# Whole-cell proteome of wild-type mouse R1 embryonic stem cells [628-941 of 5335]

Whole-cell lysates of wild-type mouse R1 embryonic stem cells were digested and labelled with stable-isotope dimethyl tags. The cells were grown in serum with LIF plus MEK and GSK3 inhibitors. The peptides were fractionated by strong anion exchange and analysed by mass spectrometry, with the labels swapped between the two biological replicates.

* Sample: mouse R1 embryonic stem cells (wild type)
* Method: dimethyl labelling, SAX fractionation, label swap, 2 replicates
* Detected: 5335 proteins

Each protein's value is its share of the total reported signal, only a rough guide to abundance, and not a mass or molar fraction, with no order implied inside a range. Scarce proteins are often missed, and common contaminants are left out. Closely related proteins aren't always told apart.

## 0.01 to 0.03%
gene name,description
Abcf1,ATP-binding cassette sub-family F member 1
Acaa1a/Acaa1b,"3-ketoacyl-CoA thiolase A, peroxisomal"
Acap2,"Arf-GAP with coiled-coil, ANK repeat and PH domain-containing protein 2"
Acat2,"Acetyl-CoA acetyltransferase, cytosolic"
Actbl2,Beta-actin-like protein 2
Actl6a,Actin-like protein 6A
Actr2,Actin-related protein 2
Adprh,ADP-ribosylhydrolase ARH1
Afg2a,ATPase family gene 2 protein homolog A
Akap8,A-kinase anchor protein 8
Aldh9a1,4-trimethylaminobutyraldehyde dehydrogenase
Alyref/Alyref2,THO complex subunit 4
Ankhd1,Ankyrin repeat and KH domain containing 1
Anxa7,Annexin A7
Ap1g1,AP-1 complex subunit gamma-1
Ap2a2,AP-2 complex subunit alpha-2
Ap3d1,AP-3 complex subunit delta-1
Aqr,RNA helicase aquarius
Arcn1,Coatomer subunit delta
Ash2l,Set1/Ash2 histone methyltransferase complex subunit ASH2
Atad3a,ATPase family AAA domain-containing protein 3A
Atp1b1,Sodium/potassium-transporting ATPase subunit beta-1
Atp5me,"ATP synthase F(0) complex subunit e, mitochondrial"
Atp5mf,"ATP synthase F(0) complex subunit f, mitochondrial"
Atp5mg,"ATP synthase F(0) complex subunit g, mitochondrial"
Atp6v1c1,V-type proton ATPase subunit C 1
Atp6v1e1,V-type proton ATPase subunit E 1
Atrip,ATR-interacting protein
Atxn2l,Ataxin-2-like protein
Bag6,Large proline-rich protein BAG6
Bsg,Basigin
Capza1,F-actin-capping protein subunit alpha-1
Cat,Catalase
Ccar1,Cell division cycle and apoptosis regulator protein 1
Cd9,CD9 antigen
Cdc23,Cell division cycle protein 23 homolog
Cdc42,Cell division control protein 42 homolog
Cdc5l,Cell division cycle 5-like protein
Cmtr1,Cap-specific mRNA (nucleoside-2'-O-)-methyltransferase 1
Cnbp,CCHC-type zinc finger nucleic acid binding protein
Cndp2,Cytosolic non-specific dipeptidase
Copg1,Coatomer subunit gamma-1
Cops3,COP9 signalosome complex subunit 3
Cops5,COP9 signalosome complex subunit 5
Copz1,Coatomer subunit zeta-1
Cpne3,Copine-3
Cpsf6,Cleavage and polyadenylation specificity factor subunit 6
Csnk2a2,Casein kinase II subunit alpha'
Csnk2b,Casein kinase II subunit beta
Csrp1,Cysteine and glycine-rich protein 1
Ctnnbl1,Beta-catenin-like protein 1
Ctnnd1,Catenin delta-1
Ctsd,Cathepsin D
Cul3,Cullin-3
Cyb5a,Cytochrome b5
Cyb5b,Cytochrome b5 type B
Cyfip1,Cytoplasmic FMR1-interacting protein 1
Cyrib,CYFIP-related Rac1 interactor B
Dcps,m7GpppX diphosphatase
Dctn1,Dynactin subunit 1
Dctn2,Dynactin subunit 2
Ddost,Dolichyl-diphosphooligosaccharide--protein glycosyltransferase 48 kDa subunit
Ddt,D-dopachrome decarboxylase
Ddx19a,ATP-dependent RNA helicase DDX19A
Ddx23,Probable ATP-dependent RNA helicase DDX23
Ddx46,Probable ATP-dependent RNA helicase DDX46
Ddx6,Probable ATP-dependent RNA helicase DDX6
Dhfr,Dihydrofolate reductase
Diaph1,Protein diaphanous homolog 1
Dlat,"Dihydrolipoyllysine-residue acetyltransferase component of pyruvate dehydrogenase complex, mitochondrial"
Dnajc2,DnaJ homolog subfamily C member 2
Dnajc8,DnaJ homolog subfamily C member 8
Dnajc9,DnaJ homolog subfamily C member 9
Dnm2,Dynamin-2
Drg1,Developmentally-regulated GTP-binding protein 1
Drg2,Developmentally-regulated GTP-binding protein 2
Dst,Dystonin
Dtymk,Thymidylate kinase
Dync1li1,Cytoplasmic dynein 1 light intermediate chain 1
Dynll1,"Dynein light chain 1, cytoplasmic"
Eif1b,Eukaryotic translation initiation factor 1b
Eif2b2,Translation initiation factor eIF2B subunit beta
Eif3g,Eukaryotic translation initiation factor 3 subunit G
Eif4h,Eukaryotic translation initiation factor 4H
Eif5,Eukaryotic translation initiation factor 5
Elavl1,ELAV-like protein 1
Elp1,Elongator complex protein 1
Emc8,ER membrane protein complex subunit 8
Epb41l2,Band 4.1-like protein 2
Eps15l1,Epidermal growth factor receptor substrate 15-like 1
Erlin2,Erlin-2
Erp29,Endoplasmic reticulum resident protein 29
Etfb,Electron transfer flavoprotein subunit beta
Ewsr1,RNA-binding protein EWS
Fen1,Flap endonuclease 1
Fermt2,Fermitin family homolog 2
Fkbp1a,Peptidyl-prolyl cis-trans isomerase FKBP1A
Fkbp5,Peptidyl-prolyl cis-trans isomerase FKBP5
Fubp1,Far upstream element-binding protein 1
Fubp3,Far upstream element (FUSE) binding protein 3
Fus,RNA-binding protein FUS
Fxr1,RNA-binding protein FXR1
Gabarapl2,Gamma-aminobutyric acid receptor-associated protein-like 2
Gfm1,"Elongation factor G, mitochondrial"
Gga2,ADP-ribosylation factor-binding protein GGA2
Gnai2,Guanine nucleotide-binding protein G(i) subunit alpha-2
Gtf2f1,General transcription factor IIF subunit 1
Gtf2i,General transcription factor II-I
Gtpbp4,GTP-binding protein 4
H1-2,Histone H1.2
Hadhb,"Trifunctional enzyme subunit beta, mitochondrial"
Hars1,"Histidine--tRNA ligase, cytoplasmic"
Hcfc1,Host cell factor 1
Hells,Lymphocyte-specific helicase
Hint1,Adenosine 5'-monophosphoramidase HINT1
Hmox1,Heme oxygenase 1
Hnrnpdl,Heterogeneous nuclear ribonucleoprotein D-like
Hnrnph1,Heterogeneous nuclear ribonucleoprotein H
Hsd17b12,Very-long-chain 3-oxoacyl-CoA reductase
Iars2,"Isoleucine--tRNA ligase, mitochondrial"
Idh3a,"Isocitrate dehydrogenase [NAD] subunit alpha, mitochondrial"
Idi1,Isopentenyl-diphosphate Delta-isomerase 1
Igf2bp3,Insulin-like growth factor 2 mRNA-binding protein 3
Ik,Protein Red
Ilf2,Interleukin enhancer-binding factor 2
Ilf3,Interleukin enhancer-binding factor 3
Immt,MICOS complex subunit MIC60
Ipo11,Importin-11
Ipo4,Importin-4
Isyna1,Inositol-3-phosphate synthase 1
Itpr1,"Inositol 1,4,5-trisphosphate-gated calcium channel ITPR1"
Jpt2,Jupiter microtubule associated homolog 2
Kdm1a,Lysine-specific histone demethylase 1A
Kdm3b,Lysine-specific demethylase 3B
Kif11,Kinesin-like protein KIF11
Kpna3,Importin subunit alpha-4
Kpna6,Importin subunit alpha-7
Lamc1,Laminin subunit gamma-1
Larp1,La-related protein 1
Lbr,Delta(14)-sterol reductase LBR
Lman1,Protein ERGIC-53
Lman2,Vesicular integral-membrane protein VIP36
Lrpap1,Alpha-2-macroglobulin receptor-associated protein
Lrrc40,Leucine-rich repeat-containing protein 40
Lrrc47,Leucine-rich repeat-containing protein 47
Lsm2,U6 snRNA-associated Sm-like protein LSm2
Lta4h,Leukotriene A-4 hydrolase
Luc7l2,Putative RNA-binding protein Luc7-like 2
Ly75,Lymphocyte antigen 75
Magoh/Magohb,Protein mago nashi homolog
Map1s,Microtubule-associated protein 1S
Mcmbp,Mini-chromosome maintenance complex-binding protein
Me2,"NAD-dependent malic enzyme, mitochondrial"
Mix23,Protein MIX23
Mob1a/Mob1b,MOB kinase activator 1A
Morf4l1,Mortality factor 4-like protein 1
Msn,Moesin
Mtap,S-methyl-5'-thioadenosine phosphorylase
Mtch2,Mitochondrial carrier homolog 2
Mtco2,Cytochrome c oxidase subunit 2
Naa10,N-alpha-acetyltransferase 10
Naa25,"N-alpha-acetyltransferase 25, NatB auxiliary subunit"
Nacc1,Nucleus accumbens-associated protein 1
Nae1,NEDD8-activating enzyme E1 regulatory subunit
Ncapg,"Non-SMC condensin I complex, subunit G"
Ndufs1,"NADH-ubiquinone oxidoreductase 75 kDa subunit, mitochondrial"
Nedd4l,E3 ubiquitin-protein ligase NEDD4-like
Nmd3,60S ribosomal export protein NMD3
Nmt1,Glycylpeptide N-tetradecanoyltransferase 1
Nop2,28S rRNA (cytosine-C(5))-methyltransferase
Nqo1,NAD(P)H dehydrogenase [quinone] 1
Nudt21,Cleavage and polyadenylation specificity factor subunit 5
Nup107,Nuclear pore complex protein Nup107
Nup160,Nuclear pore complex protein Nup160
Nup214,Nuclear pore complex protein Nup214
Nup62,Nuclear pore glycoprotein p62
Nutf2,Nuclear transport factor 2
Ogdh,2-oxoglutarate dehydrogenase complex component E1
Ogdhl,"2-oxoglutarate dehydrogenase-like, mitochondrial"
Oxsr1,Serine/threonine-protein kinase OSR1
Pabpn1,Polyadenylate-binding protein 2
Pacsin2,Protein kinase C and casein kinase substrate in neurons protein 2
Pafah1b1,Platelet-activating factor acetylhydrolase IB subunit alpha
Pak2,Serine/threonine-protein kinase PAK 2
Pals2,Protein PALS2
Pcm1,Pericentriolar material 1 protein
Pdap1,28 kDa heat- and acid-stable phosphoprotein
Pdcd5,Programmed cell death protein 5
Pdcd6ip,Programmed cell death 6-interacting protein
Pdha1,"Pyruvate dehydrogenase E1 component subunit alpha, somatic form, mitochondrial"
Pfdn2,Prefoldin subunit 2
Pitpnb,Phosphatidylinositol transfer protein beta isoform
Pitrm1,"Presequence protease, mitochondrial"
Pola1,DNA polymerase alpha catalytic subunit
Polr2b,DNA-directed RNA polymerase II subunit RPB2
Ppil1,Peptidyl-prolyl cis-trans isomerase-like 1
Ppp1r12a,Protein phosphatase 1 regulatory subunit 12A
Ppp2r2a,Serine/threonine-protein phosphatase 2A 55 kDa regulatory subunit B alpha isoform
Ppp4r3a,Serine/threonine-protein phosphatase 4 regulatory subunit 3A
Ppp6r3,Serine/threonine-protein phosphatase 6 regulatory subunit 3
Ppwd1,Peptidylprolyl isomerase domain and WD repeat-containing protein 1
Prkcsh,Glucosidase 2 subunit beta
Prpf3,U4/U6 small nuclear ribonucleoprotein Prp3
Prpf40a,Pre-mRNA-processing factor 40 homolog A
Prrc2c,Protein PRRC2C
Prune1,Exopolyphosphatase PRUNE1
Psma4,Proteasome subunit alpha type-4
Psmb1,Proteasome subunit beta type-1
Psmd8,26S proteasome non-ATPase regulatory subunit 8
Psme1,Proteasome activator complex subunit 1
Pum1,Pumilio homolog 1
Qdpr,Dihydropteridine reductase
Rab14,Ras-related protein Rab-14
Rab18,Ras-related protein Rab-18
Rab1a,Ras-related protein Rab-1A
Rab2a,Ras-related protein Rab-2A
Rab5a,Ras-related protein Rab-5A
Rad50,DNA repair protein RAD50
Rae1,mRNA export factor
Rbbp4,Histone-binding protein RBBP4
Rbm39,RNA-binding protein 39
Rbmxl1/Rbmx,"RNA binding motif protein, X-linked-like-1"
Rcn1,Reticulocalbin-1
Rnh1,Ribonuclease inhibitor
Rpa3,Replication protein A 14 kDa subunit
Rpl10,Large ribosomal subunit protein uL16
Rpl21,Large ribosomal subunit protein eL21
Rpl31,Large ribosomal subunit protein eL31
Rpl35,Large ribosomal subunit protein uL29
Rpl37a,Large ribosomal subunit protein eL43
Rps27,Small ribosomal subunit protein eS27
RTRAF,"RNA transcription, translation and transport factor protein"
Sar1a,Small COPII coat GTPase SAR1A
Sbds,Ribosome maturation protein SBDS
Scfd1,Sec1 family domain-containing protein 1
Sec13,Protein SEC13 homolog
Sec31a,Protein transport protein Sec31A
Septin11,Septin-11
Septin9,Septin-9
Serpinb6,Serpin B6
Sf3b2,Splicing factor 3B subunit 2
Sfr1,Swi5-dependent recombination DNA repair protein 1 homolog
Sin3a,Paired amphipathic helix protein Sin3a
Skp1,S-phase kinase-associated protein 1
Smarca5,SWI/SNF-related matrix-associated actin-dependent regulator of chromatin subfamily A member 5
Smc1a,Structural maintenance of chromosomes protein 1A
Snrnp40,U5 small nuclear ribonucleoprotein 40 kDa protein
Snrpb/Snrpn,Small nuclear ribonucleoprotein-associated protein B
Snrpd2,Small nuclear ribonucleoprotein Sm D2
Snrpd3,Small nuclear ribonucleoprotein Sm D3
Spr,Sepiapterin reductase
Srp54,Signal recognition particle subunit SRP54
Srp68,Signal recognition particle subunit SRP68
Srp72,Signal recognition particle subunit SRP72
Srrm2,Serine/arginine repetitive matrix protein 2
Srsf1,Serine/arginine-rich splicing factor 1
Srsf5,Serine/arginine-rich splicing factor 5
Srsf6,Serine/arginine-rich splicing factor 6
Srsf7,Serine/arginine-rich splicing factor 7
Ssrp1,FACT complex subunit SSRP1
Stat3,Signal transducer and activator of transcription 3
Stoml2,"Stomatin-like protein 2, mitochondrial"
Sub1,Activated RNA polymerase II transcriptional coactivator p15
Sucla2,"Succinate--CoA ligase [ADP-forming] subunit beta, mitochondrial"
Sumo1,Small ubiquitin-related modifier 1
Supt5h,Transcription elongation factor SPT5
Sympk,Symplekin
Tbca,Tubulin-specific chaperone A
Tbcb,Tubulin-folding cofactor B
Tbrg4,FAST kinase domain-containing protein 4
Tex10,Testis-expressed protein 10
Thumpd3,tRNA (guanine(6)-N(2))-methyltransferase THUMP3
Tigar,"Fructose-2,6-bisphosphatase TIGAR"
Timm44,Mitochondrial import inner membrane translocase subunit TIM44
Tns3,Tensin-3
Tomm40,Mitochondrial import receptor subunit TOM40 homolog
Tpd52l2,Tumor protein D54
Trim25,E3 ubiquitin/ISG15 ligase TRIM25
Tsn,Translin
Tsr1,Pre-rRNA-processing protein TSR1 homolog
Ttll12,Tubulin--tyrosine ligase-like protein 12
Tuba4a,Tubulin alpha-4A chain
Tubb3,Tubulin beta-3 chain
Txndc5,Thioredoxin domain-containing protein 5
Tyms,Thymidylate synthase
U2surp,U2 snRNP-associated SURP motif-containing protein
Uba3,NEDD8-activating enzyme E1 catalytic subunit
Ubap2l,Ubiquitin-associated protein 2-like
Ube2k,Ubiquitin-conjugating enzyme E2 K
Ubqln2,Ubiquilin-2
Ubr4,E3 ubiquitin-protein ligase UBR4
Ubr5,E3 ubiquitin-protein ligase UBR5
Ubr7,Putative E3 ubiquitin-protein ligase UBR7
Uchl1,Ubiquitin carboxyl-terminal hydrolase isozyme L1
Uchl5,Ubiquitin carboxyl-terminal hydrolase isozyme L5
Ugdh,UDP-glucose 6-dehydrogenase
Uqcrc1,"Cytochrome b-c1 complex subunit 1, mitochondrial"
Uso1,General vesicular transport factor p115
Usp15,Ubiquitin carboxyl-terminal hydrolase 15
Usp4,Ubiquitin carboxyl-terminal hydrolase 4
Usp48,Ubiquitin carboxyl-terminal hydrolase 48
Vapa,Vesicle-associated membrane protein-associated protein A
Vat1,Synaptic vesicle membrane protein VAT-1 homolog
Vbp1,Prefoldin subunit 3
Vdac3,Non-selective voltage-gated ion channel VDAC3
Vps29,Vacuolar protein sorting-associated protein 29
Vps4b,Vacuolar protein sorting-associated protein 4B
Wdr12,Ribosome biogenesis protein WDR12
Wdr5,WD repeat-containing protein 5
Wdtc1,WD and tetratricopeptide repeats protein 1
Xpo5,Exportin-5
Xpot,Exportin-T
Xrcc5,X-ray repair cross-complementing protein 5
Ykt6,Synaptobrevin homolog YKT6